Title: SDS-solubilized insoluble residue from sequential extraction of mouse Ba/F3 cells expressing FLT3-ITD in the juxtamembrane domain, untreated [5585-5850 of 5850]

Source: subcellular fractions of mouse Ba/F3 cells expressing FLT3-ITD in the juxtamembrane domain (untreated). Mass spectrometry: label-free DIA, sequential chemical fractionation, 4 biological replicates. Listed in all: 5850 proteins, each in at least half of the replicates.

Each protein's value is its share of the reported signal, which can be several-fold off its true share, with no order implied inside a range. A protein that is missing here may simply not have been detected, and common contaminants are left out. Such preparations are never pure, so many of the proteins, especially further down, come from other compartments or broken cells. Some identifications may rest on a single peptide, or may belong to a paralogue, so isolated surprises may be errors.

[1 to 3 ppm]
- Aasdhppt (L-aminoadipate-semialdehyde dehydrogenase-phosphopantetheinyl transferase) | known location: cytoplasm and cytosol
- Abhd17b (Alpha/beta hydrolase domain-containing protein 17B) | known location: cell membrane and recycling endosome membrane
- Aftph (Aftiphilin) | known location: cytoplasm and perinuclear region
- Aldh16a1 (Aldehyde dehydrogenase family 16 member A1)
- Alg10b (Dol-P-Glc:Glc(2)Man(9)GlcNAc(2)-PP-Dol alpha-1,2-glucosyltransferase) | known location: endoplasmic reticulum
- Ankib1 (Ankyrin repeat and IBR domain-containing protein 1)
- Ankrd27 (Ankyrin repeat domain-containing protein 27) | known location: early endosome and late endosome
- Ankrd28 (Serine/threonine-protein phosphatase 6 regulatory ankyrin repeat subunit A) | known location: nucleus and nucleoplasm
- Ap1s2 (AP-1 complex subunit sigma-2) | known location: Golgi and cytoplasmic vesicle membrane
- Arhgef18 (Rho guanine nucleotide exchange factor 18) | known location: cytoplasm and cytoskeleton
- Asl (Argininosuccinate lyase)
- Atf6 (Cyclic AMP-dependent transcription factor ATF-6 alpha) | known location: endoplasmic reticulum and Golgi
- Atg101 (Autophagy-related protein 101) | known location: cytoplasm and preautophagosomal structure
- Bach1 (Transcription regulator protein BACH1) | known location: nucleus
- BC100530
- Bicd1 (Protein bicaudal D homolog 1) | known location: Golgi
- Bloc1s4 (Biogenesis of lysosome-related organelles complex 1 subunit 4) | known location: cytoplasm
- C2cd3 (C2 domain-containing protein 3) | known location: cytoplasm and cytoskeleton
- Cacnb2 (Voltage-dependent L-type calcium channel subunit beta-2) | known location: cell membrane and sarcolemma
- Cars2 (Probable cysteine--tRNA ligase, mitochondrial) | known location: mitochondrion
- Cc2d1a (Coiled-coil and C2 domain-containing protein 1A) | known location: cytoplasm and nucleus
- Ccdc102a (Coiled-coil domain-containing protein 102A)
- Ccdc6 (Coiled-coil domain-containing protein 6) | known location: cytoplasm and cytoskeleton
- Ccdc69 (Coiled-coil domain-containing protein 69) | known location: cytoplasm and cytoskeleton
- Cchcr1 (Coiled-coil alpha-helical rod protein 1) | known location: cytoplasm and nucleus
- Cdc123 (Translation initiation factor eIF2 assembly protein) | known location: cytoplasm
- Cdc6 (Cell division control protein 6 homolog) | known location: nucleus and cytoplasm
- Cdc7 (Cell division cycle 7-related protein kinase) | known location: nucleus
- Cep152 (Centrosomal protein of 152 kDa) | known location: cytoplasm and cytoskeleton
- Cep162 (Centrosomal protein of 162 kDa) | known location: cytoplasm and cytoskeleton
- Cftr (Cystic fibrosis transmembrane conductance regulator) | known location: apical cell membrane and early endosome membrane
- Chic2 (Cysteine-rich hydrophobic domain-containing protein 2) | known location: membrane and Golgi
- Cip2a (Protein CIP2A) | known location: cytoplasm and chromosome
- Clec12a (C-type lectin domain family 12 member A) | known location: cell membrane
- Clu (Clusterin) | known location: secreted and nucleus
- Cops7b (COP9 signalosome complex subunit 7b) | known location: cytoplasm and nucleus
- Cp (Ceruloplasmin) | known location: secreted
- Crlf3 (Cytokine receptor-like factor 3) | known location: cytoplasm
- Csnk1g3 (Casein kinase I isoform gamma-3) | known location: cytoplasm
- D8Ertd738e (Leydig cell tumor 10 kDa protein homolog)
- Dcaf5 (DDB1- and CUL4-associated factor 5)
- Dennd1a (DENN domain-containing protein 1A) | known location: cytoplasmic vesicle and clathrin-coated vesicle membrane
- Dffb (DNA fragmentation factor subunit beta) | known location: cytoplasm and nucleus
- Dnajb2 (DnaJ homolog subfamily B member 2) | known location: cytoplasm and nucleus
- Dusp28 (Dual specificity phosphatase 28)
- E4f1 (Transcription factor E4F1) | known location: nucleus and nucleoplasm
- Ecd (Protein ecdysoneless homolog) | known location: cytoplasm and nucleus
- Ehbp1l1 (EH domain-binding protein 1-like protein 1) | known location: endosome and recycling endosome
- Epsti1 (Epithelial-stromal interaction protein 1)
- Etfrf1 (Electron transfer flavoprotein regulatory factor 1) | known location: mitochondrion
- Evi2a (Protein EVI2A) | known location: membrane
- Fam117a (Protein FAM117A)
- Fam193a (Protein FAM193A)
- Fbrs (Probable fibrosin-1)
- Fbxo5 (F-box only protein 5) | known location: nucleus and cytoplasm
- Fbxw8 (F-box/WD repeat-containing protein 8) | known location: cytoplasm and perinuclear region
- Flad1 (FAD synthase) | known location: cytoplasm
- Fosb (Protein FosB) | known location: nucleus
- Fundc1 (FUN14 domain-containing protein 1) | known location: mitochondrion
- Gabpb2 (GA-binding protein subunit beta-2) | known location: nucleus
- Gen1 (Flap endonuclease GEN homolog 1) | known location: nucleus
- Gm5478
- Gmppa (Mannose-1-phosphate guanylyltransferase regulatory subunit alpha) | known location: cytoplasm
- Gpbp1l1 (Vasculin-like protein 1) | known location: nucleus
- Hdhd3 (Haloacid dehalogenase-like hydrolase domain-containing protein 3)
- Hectd4
- Hemk1 (MTRF1L release factor glutamine methyltransferase) | known location: mitochondrion
- Herpud1 (Homocysteine-responsive endoplasmic reticulum-resident ubiquitin-like domain member 1 protein) | known location: endoplasmic reticulum
- Hint3 (Adenosine 5'-monophosphoramidase HINT3) | known location: cytoplasm and nucleus
- Hmgn1 (Non-histone chromosomal protein HMG-14) | known location: nucleus and cytoplasm
- Ift20 (Intraflagellar transport protein 20 homolog) | known location: Golgi and cytoplasm
- Il27ra (Interleukin-27 receptor subunit alpha) | known location: membrane
- Itgb1bp1 (Integrin beta-1-binding protein 1) | known location: nucleus and cytoplasm
- Jakmip1 (Janus kinase and microtubule-interacting protein 1) | known location: cytoplasm and cytoskeleton
- Katna1 (Katanin p60 ATPase-containing subunit A1) | known location: cytoplasm and midbody
- Katnb1 (Katanin p80 WD40 repeat-containing subunit B1) | known location: cytoplasm and cytoskeleton
- Kcmf1 (E3 ubiquitin-protein ligase KCMF1) | known location: cytoplasm and late endosome
- Kctd1 (BTB/POZ domain-containing protein KCTD1) | known location: nucleus
- Kif1b (Kinesin-like protein KIF1B) | known location: cytoplasm and cytoskeleton
- Kntc1 (Kinetochore-associated protein 1) | known location: cytoplasm and nucleus
- Lcmt2 (tRNA wybutosine-synthesizing protein 4)
- Lyst (Lysosomal-trafficking regulator) | known location: cytoplasm
- Mblac2 (Acyl-coenzyme A thioesterase MBLAC2) | known location: endoplasmic reticulum and cell membrane
- Mcm9 (DNA helicase MCM9) | known location: nucleus and chromosome
- Mgst1 (Microsomal glutathione S-transferase 1) | known location: endoplasmic reticulum and mitochondrion
- Mkln1 (Muskelin) | known location: cytoplasm and cytosol
- Mospd3 (Motile sperm domain-containing protein 3) | known location: membrane
- Mrs2 (Magnesium transporter MRS2 homolog, mitochondrial) | known location: mitochondrion
- mt-Co3 (Cytochrome c oxidase subunit 3) | known location: mitochondrion
- Mt-Cyb (Cytochrome b) | known location: mitochondrion
- Mtmr1 (Phosphatidylinositol-3-phosphate phosphatase MTMR1) | known location: cell membrane and cytoplasm
- Mtmr12 (Myotubularin-related protein 12) | known location: cytoplasm and sarcoplasmic reticulum
- Mtrf1 (Peptide chain release factor 1, mitochondrial) | known location: mitochondrion
- Musk (Muscle, skeletal receptor tyrosine-protein kinase) | known location: postsynaptic cell membrane
- Mutyh (Adenine DNA glycosylase) | known location: nucleus and mitochondrion
- Myo7a (Unconventional myosin-VIIa) | known location: cytoplasm and cell cortex
- Naf1 (H/ACA ribonucleoprotein complex non-core subunit NAF1) | known location: cytoplasm and nucleus
- Nagk (N-acetyl-D-glucosamine kinase)
- Nhsl2 (NHS-like protein 2)
- Ntng2 (Netrin-G2) | known location: cell membrane
- Nudt2 (Bis(5'-nucleosyl)-tetraphosphatase [asymmetrical])
- Nudt6 (Nucleoside diphosphate-linked moiety X motif 6) | known location: cytoplasm and nucleus
- Otud7b (OTU domain-containing protein 7B) | known location: cytoplasm and nucleus
- Parvb (Beta-parvin) | known location: cell junction and focal adhesion
- Pdik1l (Serine/threonine-protein kinase PDIK1L) | known location: nucleus
- Pear1 (Platelet endothelial aggregation receptor 1) | known location: cell membrane and cell projection
- Pex11g (Peroxisomal membrane protein 11C) | known location: peroxisome
- Pigl (N-acetylglucosaminyl-phosphatidylinositol de-N-acetylase) | known location: endoplasmic reticulum
- Pja1 (E3 ubiquitin-protein ligase Praja-1)
- Pkp1 (Plakophilin-1) | known location: nucleus and cytoplasm
- Ppp2r2d (Serine/threonine-protein phosphatase 2A 55 kDa regulatory subunit B delta isoform) | known location: cytoplasm
- Ppp6r2 (Serine/threonine-protein phosphatase 6 regulatory subunit 2) | known location: cytoplasm
- Prepl (Prolyl endopeptidase-like) | known location: cytoplasm and cytosol
- Ptrh1 (Probable peptidyl-tRNA hydrolase)
- Qrich1 (Transcriptional regulator QRICH1) | known location: nucleus and cytoplasm
- Rad17 (Cell cycle checkpoint protein RAD17) | known location: nucleus and chromosome
- Rad51d (DNA repair protein RAD51 homolog 4) | known location: nucleus and chromosome
- Rap2a (Ras-related protein Rap-2a) | known location: midbody and cell projection
- Rbms2 (RNA-binding motif, single-stranded-interacting protein 2) | known location: nucleus
- Rbsn (Rabenosyn-5) | known location: cell membrane and early endosome membrane
- Rel (Proto-oncogene c-Rel) | known location: nucleus
- Relch (RAB11-binding protein RELCH) | known location: recycling endosome and Golgi
- Rgcc (Regulator of cell cycle RGCC) | known location: cytoplasm and nucleus
- Rinl (Ras and Rab interactor-like protein) | known location: cell projection and ruffle
- Rmc1 (Regulator of MON1-CCZ1 complex) | known location: lysosome and late endosome membrane
- Rnf168 (E3 ubiquitin-protein ligase RNF168) | known location: nucleus
- Rnf181 (E3 ubiquitin-protein ligase RNF181)
- Rnf34 (E3 ubiquitin-protein ligase RNF34) | known location: cell membrane and endomembrane system
- Rnft1 (E3 ubiquitin-protein ligase RNFT1) | known location: early endosome membrane
- Rpap2 (Putative RNA polymerase II subunit B1 CTD phosphatase Rpap2) | known location: cytoplasm and nucleus
- Selenos (Selenoprotein S) | known location: endoplasmic reticulum and cytoplasm
- Serinc3 (Serine incorporator 3) | known location: cell membrane and Golgi
- Sfr1 (Swi5-dependent recombination DNA repair protein 1 homolog) | known location: nucleus
- Slc1a4 (Neutral amino acid transporter A) | known location: membrane and melanosome
- Slc27a1 (Long-chain fatty acid transport protein 1) | known location: cell membrane and mitochondrion
- Slc7a6 (Y+L amino acid transporter 2) | known location: cell membrane
- Slfn5 (Schlafen family member 5)
- Smim14 (Small integral membrane protein 14) | known location: endoplasmic reticulum
- Smyd3 (Histone-lysine N-methyltransferase SMYD3) | known location: cytoplasm and nucleus
- Snx25 (Sorting nexin-25) | known location: endosome membrane
- Spg11 (Spatacsin) | known location: cytoplasm and cytosol
- Spg21 (Maspardin) | known location: cytoplasm
- Spint2 (Kunitz-type protease inhibitor 2) | known location: cell membrane and cytoplasm
- Spryd3
- Srek1ip1 (Protein SREK1IP1)
- Srpk2 (SRSF protein kinase 2) | known location: cytoplasm and nucleus
- Surf2 (Surfeit locus protein 2)
- Tango6 (Transport and Golgi organization protein 6 homolog) | known location: membrane
- Tcf4 (Transcription factor 4) | known location: nucleus
- Telo2 (Telomere length regulation protein TEL2 homolog) | known location: cytoplasm and membrane
- Tle1 (Transducin-like enhancer protein 1) | known location: nucleus and cytoplasm
- Tm2d3 (TM2 domain-containing protein 3) | known location: membrane
- Tmem129 (E3 ubiquitin-protein ligase TM129) | known location: endoplasmic reticulum
- Tmem176b (Transmembrane protein 176B) | known location: nucleus
- Tmem35b (Transmembrane protein 35B) | known location: membrane
- Tmem41a (Transmembrane protein 41A) | known location: membrane
- Tmem9 (Proton-transporting V-type ATPase complex assembly regulator TMEM9) | known location: lysosome and late endosome membrane
- Tnip1 (TNFAIP3-interacting protein 1) | known location: cytoplasm and nucleus
- Tpm2 (Tropomyosin beta chain) | known location: cytoplasm and cytoskeleton
- Tpst2 (Protein-tyrosine sulfotransferase 2) | known location: Golgi
- Trim58 (E3 ubiquitin-protein ligase TRIM58)
- Trit1 (tRNA dimethylallyltransferase) | known location: mitochondrion and cytoplasm
- Trmt11 (tRNA (guanine(10)-N(2))-methyltransferase TRMT11) | known location: cytoplasm
- Tsen15 (tRNA-splicing endonuclease subunit Sen15) | known location: nucleus and nucleolus
- Tsta3
- Ttc9c (Tetratricopeptide repeat protein 9C)
- Ttyh3 (Protein tweety homolog 3) | known location: cell membrane
- Txlng (Gamma-taxilin) | known location: nucleus and cytoplasm
- Ube2a (Ubiquitin-conjugating enzyme E2 A) | known location: late endosome and lysosome
- Ube2f (NEDD8-conjugating enzyme UBE2F)
- Ube2h (Ubiquitin-conjugating enzyme E2 H)
- Ube4b (Ubiquitin conjugation factor E4 B) | known location: cytoplasm and nucleus
- Uprt (Uracil phosphoribosyltransferase homolog) | known location: cytoplasm and nucleus
- Vps50 (Syndetin) | known location: recycling endosome and membrane
- Wdr24 (GATOR2 complex protein WDR24) | known location: lysosome
- Wdr6 (tRNA (34-2'-O)-methyltransferase regulator WDR6) | known location: cytoplasm
- Wdtc1 (WD and tetratricopeptide repeats protein 1)
- Wee1 (Wee1-like protein kinase) | known location: nucleus
- Yipf6 (Protein YIPF6) | known location: Golgi
- Zbed6 (Zinc finger BED domain-containing protein 6) | known location: nucleus and nucleolus
- Zbtb12
- Zfp958
- Zgpat (Zinc finger CCCH-type with G patch domain-containing protein) | known location: nucleus
- Znf260 (Zinc finger protein 260) | known location: nucleus
- Znf524 (Zinc finger protein 524) | known location: nucleus
- Znf787 (Zinc finger protein 787) | known location: nucleus
- Zswim1 (Zinc finger SWIM domain-containing protein 1)
- Zyg11b (Protein zyg-11 homolog B)

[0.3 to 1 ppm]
- Abhd14a (Protein ABHD14A) | known location: cytoplasm and membrane
- Actr3b (Actin-related protein 3B) | known location: cytoplasm and cytoskeleton
- Ambra1 (Activating molecule in BECN1-regulated autophagy protein 1) | known location: endoplasmic reticulum and cytoplasm
- Ankrd6 (Ankyrin repeat domain-containing protein 6)
- Ap4s1 (AP-4 complex subunit sigma-1) | known location: Golgi
- Ap5b1 (AP-5 complex subunit beta-1)
- Ap5z1 (AP-5 complex subunit zeta-1) | known location: cytoplasm and nucleus
- Aqp9 (Aquaporin-9) | known location: cell membrane and basolateral cell membrane
- Brat1 (Integrator complex assembly factor BRAT1) | known location: nucleus and cytoplasm
- Btrc (F-box/WD repeat-containing protein 1A) | known location: cytoplasm and nucleus
- Calhm2 (Calcium homeostasis modulator protein 2) | known location: cell membrane
- Ccdc85c (Coiled-coil domain-containing protein 85C) | known location: cell junction and tight junction
- Cdr2 (Cerebellar degeneration-related protein 2)
- Cep164 (Centrosomal protein of 164 kDa) | known location: cytoplasm and cytoskeleton
- Cep170b (Centrosomal protein of 170 kDa protein B) | known location: cytoplasm and cytoskeleton
- Cfap99
- Clec2i (C-type lectin domain family 2 member I) | known location: cell membrane
- Cnnm2 (Metal transporter CNNM2) | known location: cell membrane
- Col2a1 (Collagen alpha-1(II) chain) | known location: secreted and extracellular space
- Cox11 (Cytochrome c oxidase assembly protein COX11, mitochondrial) | known location: mitochondrion
- Cox7a1 (Cytochrome c oxidase subunit 7A1, mitochondrial) | known location: mitochondrion
- Cyth4 (Cytohesin-4) | known location: cell membrane
- Dap (Death-associated protein 1)
- Dgkg (Diacylglycerol kinase gamma) | known location: membrane and cytoplasm
- E2f3 (Transcription factor E2F3) | known location: nucleus
- Ell2 (RNA polymerase II elongation factor ELL2) | known location: nucleus
- Entpd7 (Ectonucleoside triphosphate diphosphohydrolase 7) | known location: cytoplasmic vesicle membrane
- Fam185a (Protein FAM185A)
- Fez2 (Fasciculation and elongation protein zeta-2)
- Gabpb1 (GA-binding protein subunit beta-1) | known location: nucleus
- Gale (UDP-glucose 4-epimerase)
- Ica1 (Islet cell autoantigen 1) | known location: cytoplasm and cytosol
- Ipo11 (Importin-11) | known location: cytoplasm and nucleus
- Map3k1 (Mitogen-activated protein kinase kinase kinase 1)
- Mapk8 (Mitogen-activated protein kinase 8) | known location: cytoplasm and nucleus
- Mc5r (Melanocortin receptor 5) | known location: cell membrane
- Mfsd3 (Major facilitator superfamily domain-containing protein 3) | known location: membrane
- Myadm (Myeloid-associated differentiation marker) | known location: membrane
- Myo18a (Unconventional myosin-XVIIIa) | known location: Golgi and cytoplasm
- Nedd4l (E3 ubiquitin-protein ligase NEDD4-like) | known location: cytoplasm and Golgi
- Nme4 (Nucleoside diphosphate kinase, mitochondrial) | known location: mitochondrion
- Otx1 (Homeobox protein OTX1) | known location: nucleus
- Palb2 (Partner and localizer of BRCA2) | known location: nucleus
- Pan2 (PAN2-PAN3 deadenylation complex catalytic subunit Pan2) | known location: cytoplasm and p-body
- Pet100 (Protein PET100 homolog, mitochondrial) | known location: membrane and mitochondrion
- Piga (Phosphatidylinositol N-acetylglucosaminyltransferase subunit A) | known location: endoplasmic reticulum
- Pip5k1a (Phosphatidylinositol 4-phosphate 5-kinase type-1 alpha) | known location: cell membrane and cytoplasm
- Plcl2 (Inactive phospholipase C-like protein 2) | known location: cytoplasm
- Prr14l
- Prr3 (Proline-rich protein 3)
- Rab9b (Ras-related protein Rab-9B) | known location: cell membrane and cytoplasmic vesicle
- Rara (Retinoic acid receptor alpha) | known location: nucleus and cytoplasm
- Relt (Tumor necrosis factor receptor superfamily member 19L) | known location: cell membrane and cytoplasm
- Rnf10 (E3 ubiquitin-protein ligase RNF10) | known location: cytoplasm and nucleus
- Rnf214 (RING finger protein 214)
- Sac3d1 (SAC3 domain-containing protein 1) | known location: cytoplasm and cytoskeleton
- Scnm1 (Sodium channel modifier 1) | known location: nucleus and nucleoplasm
- Selenoh (Selenoprotein H)
- Sfn (14-3-3 protein sigma) | known location: cytoplasm and nucleus
- Slc11a2 (Natural resistance-associated macrophage protein 2) | known location: Golgi and early endosome membrane
- Slc16a6 (Monocarboxylate transporter 7) | known location: basolateral cell membrane
- Slc25a36 (Solute carrier family 25 member 36) | known location: mitochondrion
- Snrnp25 (U11/U12 small nuclear ribonucleoprotein 25 kDa protein) | known location: nucleus
- Sppl2b (Signal peptide peptidase-like 2B) | known location: cell membrane and Golgi
- Szrd1 (SUZ RNA-binding domain-containing)
- Tmem138 (Transmembrane protein 138) | known location: vacuole and cell projection
- Tmem18 (Transmembrane protein 18) | known location: cytoplasm and nucleus
- Tnfrsf9 (Tumor necrosis factor receptor superfamily member 9) | known location: cell membrane
- Traf3ip1 (TRAF3-interacting protein 1) | known location: cytoplasm and cytoskeleton
- Trmt2b (tRNA (uracil-5-)-methyltransferase homolog B) | known location: mitochondrion
- Trub2 (Pseudouridylate synthase TRUB2, mitochondrial) | known location: mitochondrion
- Tubgcp5 (Gamma-tubulin complex component 5) | known location: cytoplasm and cytoskeleton
- Ube3b (Ubiquitin-protein ligase E3B) | known location: postsynaptic density
- Zbtb34
- Zc3h3 (Zinc finger CCCH domain-containing protein 3) | known location: nucleus
- Zfp101
- Zfp317
- Znrf1 (E3 ubiquitin-protein ligase ZNRF1) | known location: endosome and lysosome